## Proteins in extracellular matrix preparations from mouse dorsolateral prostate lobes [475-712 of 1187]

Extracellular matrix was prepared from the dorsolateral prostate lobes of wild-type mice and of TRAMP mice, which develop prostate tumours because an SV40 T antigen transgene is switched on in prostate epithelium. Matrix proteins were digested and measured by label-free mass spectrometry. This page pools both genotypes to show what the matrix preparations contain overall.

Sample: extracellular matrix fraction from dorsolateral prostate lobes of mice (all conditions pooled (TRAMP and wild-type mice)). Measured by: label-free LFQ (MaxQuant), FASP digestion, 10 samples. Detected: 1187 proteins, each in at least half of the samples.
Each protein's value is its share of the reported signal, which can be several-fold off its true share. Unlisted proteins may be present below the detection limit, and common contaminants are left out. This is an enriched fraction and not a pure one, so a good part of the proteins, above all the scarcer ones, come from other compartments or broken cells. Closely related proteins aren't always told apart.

Rpl34: 76 ppm, usual location: cytoplasm and cytosol; Specc1l: 76 ppm, usual location: cytoplasm and cytoskeleton; H1-3: 76 ppm, found in 9 of 10, usual location: nucleus and chromosome; Dpysl2: 76 ppm, usual location: cytoplasm and cytosol; Ubtf: 76 ppm, usual location: nucleus and nucleolus; Prdx2: 75 ppm, usual location: cytoplasm; Pgrmc1: 75 ppm, usual location: microsome membrane and endoplasmic reticulum; Ehd4: 75 ppm, usual location: early endosome membrane and recycling endosome membrane; Snw1: 75 ppm, usual location: nucleus; Lama1: 74 ppm, found in 9 of 10, usual location: secreted and extracellular space; Arpc3: 74 ppm, usual location: cytoplasm and cytoskeleton; Tmod1: 74 ppm, usual location: cytoplasm and cytoskeleton; Lrrfip1: 73 ppm, usual location: nucleus and cytoplasm; Rbm14: 73 ppm, usual location: nucleus and nucleolus; Skt: 73 ppm, usual location: cytoplasm and cytoskeleton; Eno1: 73 ppm, usual location: cytoplasm and cell membrane; Septin2: 73 ppm, usual location: cytoplasm and cytoskeleton; Erlin1: 73 ppm, usual location: endoplasmic reticulum.
Rbbp4: 72 ppm, usual location: nucleus and chromosome; Rpn2: 72 ppm, usual location: endoplasmic reticulum; Atp6v1g1: 72 ppm, usual location: apical cell membrane; Psmc6: 72 ppm, usual location: cytoplasm and nucleus; Vti1b: 71 ppm, usual location: early endosome membrane and late endosome membrane; Snrpd3: 71 ppm, usual location: cytoplasm and cytosol; Matr3: 70 ppm, usual location: nucleus; Tra2b: 70 ppm, usual location: nucleus; Snrpg: 70 ppm, usual location: cytoplasm and cytosol; Rps3a: 69 ppm, usual location: cytoplasm and nucleus; Emc7: 69 ppm, usual location: endoplasmic reticulum; Os9: 69 ppm, usual location: endoplasmic reticulum; Itgb4: 69 ppm, usual location: cell membrane and cell junction; Sf3b6: 69 ppm, usual location: nucleus; Rpl5: 69 ppm, found in 8 of 10, usual location: cytoplasm and nucleus; Selenof: 69 ppm, usual location: endoplasmic reticulum; Mtdh: 69 ppm, usual location: endoplasmic reticulum and nucleus; Mphosph10: 68 ppm, found in 8 of 10, usual location: nucleus and nucleolus.
Echs1: 68 ppm, usual location: mitochondrion; Tcaf3: 68 ppm, found in 9 of 10; Calr: 68 ppm, usual location: endoplasmic reticulum and cytoplasm; Brk1: 68 ppm, usual location: cytoplasm and cytoskeleton; Cct2: 67 ppm, usual location: cytoplasm; Sptb: 67 ppm, usual location: cytoplasm and cytoskeleton; Dkkl1: 67 ppm, found in 8 of 10, usual location: secreted and cytoplasmic vesicle; Cct4: 67 ppm, usual location: cytoplasm and melanosome; U2af1/U2af1l4: 67 ppm, usual location: nucleus; Fip1l1: 66 ppm, usual location: nucleus; Rhoa/Rhoc: 66 ppm, usual location: cell membrane and cytoplasm; Hnrnpl: 66 ppm, found in 9 of 10, usual location: nucleus and nucleoplasm; Rnps1: 66 ppm, usual location: nucleus and cytoplasm; Mprip: 65 ppm, usual location: cytoplasm and cytoskeleton; Ywhaq: 65 ppm, usual location: cytoplasm; Lyz3: 64 ppm, found in 9 of 10; Mbp: 64 ppm, found in 8 of 10, usual location: myelin membrane and cytoplasm; Ddrgk1: 64 ppm, usual location: endoplasmic reticulum.
Ccdc90b: 64 ppm, found in 9 of 10, usual location: mitochondrion; Ctnnb1: 63 ppm, usual location: cytoplasm and nucleus; Arpc5l: 63 ppm, usual location: cytoplasm and cytoskeleton; Eea1: 63 ppm, usual location: cytoplasm and early endosome membrane; Srsf6: 63 ppm, found in 9 of 10, usual location: nucleus; Macroh2a2: 62 ppm, usual location: nucleus and chromosome; Slc25a4: 62 ppm, found in 9 of 10, usual location: mitochondrion and membrane; Eif5a/Eif5a2: 62 ppm, usual location: cytoplasm and nucleus; Atp6ap2: 62 ppm, usual location: endoplasmic reticulum and lysosome; Canx: 62 ppm, usual location: endoplasmic reticulum and mitochondrion; Mdh1: 61 ppm, usual location: cytoplasm and cytosol; Cd151: 61 ppm, usual location: cell membrane; Eprs1: 61 ppm, usual location: cytoplasm and cytosol; Safb: 61 ppm, usual location: nucleus; Inip: 61 ppm, found in 6 of 10, usual location: nucleus; Ndufa6: 61 ppm, usual location: mitochondrion; Cav2: 61 ppm, found in 9 of 10, usual location: nucleus and cytoplasm; Ddx1: 61 ppm, usual location: nucleus and cytoplasm.
Hmg20a: 60 ppm, usual location: nucleus; Pdlim3: 60 ppm, usual location: cytoplasm and myofibril; Rac1/Rac3/Rac2: 60 ppm, usual location: cell membrane and melanosome; Farsa: 60 ppm, usual location: cytoplasm; Rpl35a: 60 ppm, found in 7 of 10, usual location: cytoplasm; Vcan: 60 ppm, usual location: secreted and extracellular space; Znf185: 60 ppm, usual location: cytoplasm and cytoskeleton; Add1: 59 ppm, usual location: cytoplasm and cytoskeleton; Sf3b5: 59 ppm, usual location: nucleus; Gps2: 59 ppm, found in 9 of 10, usual location: nucleus and mitochondrion; Srsf10: 59 ppm, found in 9 of 10, usual location: nucleus; Sec31a: 59 ppm, usual location: cytoplasm and cytoplasmic vesicle; Atp5po: 59 ppm, usual location: mitochondrion; Tmem43: 59 ppm, usual location: endoplasmic reticulum and nucleus; Ppa1: 59 ppm, found in 9 of 10, usual location: cytoplasm; Taf10: 59 ppm, found in 9 of 10, usual location: nucleus; Eif4a1: 59 ppm, usual location: cytoplasm and perinuclear region; Ewsr1: 58 ppm, found in 9 of 10, usual location: nucleus and cytoplasm.
Rpsa: 58 ppm, usual location: cell membrane and cytoplasm; Septin9: 57 ppm, usual location: cytoplasm and cytoskeleton; Hspa9: 57 ppm, usual location: mitochondrion and nucleus; Ndufv1: 57 ppm, usual location: mitochondrion; Pdlim4: 56 ppm, found in 9 of 10, usual location: cytoplasm and cytoskeleton; Tufm: 56 ppm, usual location: mitochondrion; Set: 56 ppm, usual location: cytoplasm and cytosol; Matn2: 56 ppm, usual location: secreted; Sec11a: 56 ppm, found in 8 of 10, usual location: endoplasmic reticulum; Bet1l: 55 ppm, usual location: Golgi; Hspd1: 55 ppm, usual location: mitochondrion; Coro1c: 55 ppm, usual location: cell membrane and cell projection; Adh1: 54 ppm, usual location: cytoplasm; Vamp8: 54 ppm, usual location: lysosome and late endosome membrane; Aldoa: 54 ppm, usual location: cytoplasm and myofibril; Tfg: 54 ppm; Itga3: 54 ppm, found in 8 of 10, usual location: cell membrane and cell projection; Rps28: 54 ppm, usual location: cytoplasm and cytosol.
Ptges3: 54 ppm, usual location: cytoplasm; S100a13: 54 ppm, usual location: cytoplasm and secreted; Spink8: 53 ppm, found in 8 of 10, usual location: secreted; Ncam1: 53 ppm, usual location: cell membrane; Raly: 53 ppm, found in 9 of 10, usual location: nucleus; Gsdma: 53 ppm, found in 9 of 10, usual location: cytoplasm and perinuclear region; Spink1: 53 ppm, found in 8 of 10, usual location: secreted; Rae1: 53 ppm, usual location: cytoplasm and nucleus; Rplp0: 52 ppm, usual location: nucleus and cytoplasm; Nop56: 52 ppm, usual location: nucleus and nucleolus; Tpd52l2: 52 ppm; Rpl27a: 52 ppm, usual location: cytoplasm; Atp6ap1: 51 ppm, usual location: endoplasmic reticulum and cytoplasmic vesicle; Ddx17: 51 ppm, usual location: nucleus and nucleolus; Kiaa0319l: 51 ppm, usual location: cytoplasmic granule membrane and Golgi; Pcbp1: 51 ppm, usual location: nucleus and cytoplasm; Srprb: 51 ppm, usual location: endoplasmic reticulum; Ndufa12: 50 ppm, usual location: mitochondrion.
Capza1: 50 ppm, usual location: cytoplasm and cytoskeleton; Apoa4: 50 ppm, found in 9 of 10, usual location: secreted; Luzp1: 50 ppm, usual location: cytoplasm and cytoskeleton; Rps26: 49 ppm, usual location: cytoplasm and cytosol; Ppfibp2: 49 ppm; Reps1: 49 ppm, found in 8 of 10, usual location: membrane and clathrin-coated pit; Tubb2a: 48 ppm, usual location: cytoplasm and cytoskeleton; Arpc2: 48 ppm, found in 9 of 10, usual location: cytoplasm and cytoskeleton; Ndufb5: 48 ppm, usual location: mitochondrion; Gc: 48 ppm, usual location: secreted; Ndufa7: 48 ppm, usual location: mitochondrion; Dsg2: 48 ppm, found in 9 of 10, usual location: cell membrane and cell junction; Vdac2: 47 ppm, usual location: mitochondrion and membrane; Plxnb2: 47 ppm, usual location: cell membrane; Ppia: 47 ppm, usual location: cytoplasm and secreted; Dynll1: 47 ppm, usual location: cytoplasm and cytoskeleton; Rpl38: 47 ppm, usual location: cytoplasm; Susd2: 46 ppm, found in 9 of 10, usual location: cell membrane.
Fbn2: 46 ppm, found in 7 of 10, usual location: secreted and extracellular space; Rpl12: 46 ppm, usual location: cytoplasm; Col4a6: 46 ppm; Rps4x: 46 ppm, found in 9 of 10, usual location: cytoplasm and nucleus; env: 46 ppm, found in 9 of 10; Pate14: 46 ppm, found in 8 of 10, usual location: secreted; Rps24: 46 ppm, usual location: cytoplasm and nucleus; Rbm10: 46 ppm, found in 9 of 10, usual location: nucleus; Add3: 45 ppm, usual location: cytoplasm and cytoskeleton; Septin11: 45 ppm, usual location: cytoplasm and cytoskeleton; Hsbp1: 45 ppm, usual location: nucleus; Ssbp1: 45 ppm, found in 9 of 10, usual location: mitochondrion; Sgta: 45 ppm, usual location: cytoplasm and nucleus; Psma5: 45 ppm, usual location: cytoplasm and nucleus; Ran/Rasl2-9: 45 ppm, usual location: nucleus and cytoplasm; Rbmxl1/Rbmx: 45 ppm, usual location: nucleus; Uso1: 44 ppm, found in 9 of 10, usual location: cytoplasm and cytosol; Gid8: 44 ppm, usual location: cytoplasm and nucleus.
Pdcd6ip: 44 ppm, usual location: cytoplasm and cytosol; Atrx: 44 ppm, found in 9 of 10, usual location: nucleus and chromosome; Letm1: 44 ppm, usual location: mitochondrion; RAD21: 43 ppm, found in 9 of 10, usual location: nucleus and chromosome; Akap12: 43 ppm, usual location: cytoplasm and cytoskeleton; Ddost: 43 ppm, usual location: endoplasmic reticulum; Dync1li1: 43 ppm, usual location: cytoplasm and chromosome; Srp54: 43 ppm, usual location: nucleus and cytoplasm; Eml1: 43 ppm, usual location: cytoplasm and perinuclear region; Ppp1cb: 43 ppm, found in 9 of 10, usual location: cytoplasm and nucleus; Lpp: 42 ppm, usual location: nucleus and cytoplasm; Dnajc3: 42 ppm, found in 8 of 10, usual location: endoplasmic reticulum; Purb: 42 ppm, usual location: nucleus; Cst3: 42 ppm, found in 7 of 10, usual location: secreted; Dnaja4: 42 ppm, found in 9 of 10, usual location: membrane; Psip1: 42 ppm, usual location: nucleus; Itih3: 41 ppm, found in 9 of 10, usual location: secreted; Cops3: 41 ppm, usual location: cytoplasm and nucleus.
Thsd7a: 41 ppm, found in 9 of 10, usual location: cell membrane and cell projection; Rps11: 41 ppm, found in 9 of 10, usual location: cytoplasm and nucleus; Lims2: 41 ppm, usual location: cell junction and focal adhesion; Pgm5: 41 ppm, usual location: cell junction and adherens junction; Tpd52l1: 41 ppm; Tcaf2: 41 ppm, found in 8 of 10, usual location: cell membrane; Cox6a1: 40 ppm, found in 9 of 10, usual location: mitochondrion; Cct5: 40 ppm, usual location: cytoplasm and cytoskeleton; Rpl37a: 40 ppm, found in 9 of 10, usual location: cytoplasm; Chd4: 40 ppm, found in 9 of 10, usual location: nucleus and cytoplasm; Atp5me: 40 ppm, usual location: mitochondrion; Apoa1: 39 ppm, found in 8 of 10, usual location: secreted; Podxl: 39 ppm, found in 9 of 10, usual location: apical cell membrane and cell projection; Hadha: 39 ppm, usual location: mitochondrion; Itih2: 39 ppm, usual location: secreted; Sf1: 39 ppm, found in 7 of 10, usual location: nucleus; Rpl23a: 39 ppm, usual location: cytoplasm and nucleus; Smarca5: 39 ppm, found in 9 of 10, usual location: nucleus and chromosome.
Pdhx: 38 ppm, usual location: mitochondrion; Ndufs3: 38 ppm, usual location: mitochondrion; Spta1: 38 ppm, found in 5 of 10, usual location: cytoplasm and cytoskeleton; Sntb2: 38 ppm, usual location: membrane and cytoplasmic vesicle; rpl36a: 38 ppm, found in 8 of 10, usual location: cytoplasm; Hnrnpa0: 37 ppm, usual location: nucleus; Abi3bp: 37 ppm, found in 9 of 10; Rps16: 37 ppm, usual location: cytoplasm and nucleus; Afdn: 37 ppm, usual location: cell junction and adherens junction; Trip11: 37 ppm, found in 9 of 10; Cdk5rap3: 36 ppm, usual location: endoplasmic reticulum and cytoplasm; Pdlim5: 36 ppm, usual location: postsynaptic density and presynapse; Stom: 36 ppm, usual location: cell membrane and cytoplasm; Sec11c: 36 ppm, found in 8 of 10, usual location: endoplasmic reticulum; Lad1: 36 ppm, found in 5 of 10, usual location: secreted and extracellular space; Lmod1: 36 ppm, usual location: cytoplasm and myofibril; Nup153: 36 ppm, usual location: nucleus and nuclear pore complex; Man2a1: 35 ppm, found in 8 of 10, usual location: Golgi.
Cdc42bpb: 35 ppm, found in 9 of 10, usual location: cytoplasm and cell membrane; Dach1: 35 ppm, found in 8 of 10, usual location: nucleus; Tcp1: 35 ppm, usual location: cytoplasm and cytosol; Phgdh: 35 ppm; Eef1b: 35 ppm; Cherp: 35 ppm, found in 9 of 10, usual location: cytoplasm and perinuclear region; Bst2: 35 ppm, found in 7 of 10, usual location: Golgi and cell membrane; Hbbt1: 35 ppm; Dhx9: 34 ppm, found in 8 of 10, usual location: nucleus and nucleoplasm; Ywhaz: 34 ppm, usual location: cytoplasm and melanosome; TES: 34 ppm, found in 8 of 10, usual location: cytoplasm and cell junction; Filip1l: 34 ppm, usual location: cytoplasm and membrane; Rps9: 34 ppm, usual location: cytoplasm and nucleus; Gatad2a: 34 ppm, found in 8 of 10, usual location: nucleus and chromosome; Stx5: 34 ppm, usual location: endoplasmic reticulum and Golgi; Hnrnpr: 34 ppm; Psma1: 34 ppm, found in 9 of 10, usual location: cytoplasm and nucleus; Anp32a/Anp32c: 34 ppm, usual location: nucleus and cytoplasm.
Gnao1: 34 ppm, found in 9 of 10, usual location: cell membrane and membrane; Htra1: 34 ppm, found in 9 of 10, usual location: cell membrane and secreted; Mug1: 33 ppm, found in 9 of 10, usual location: secreted; U2af2: 33 ppm, found in 9 of 10, usual location: nucleus.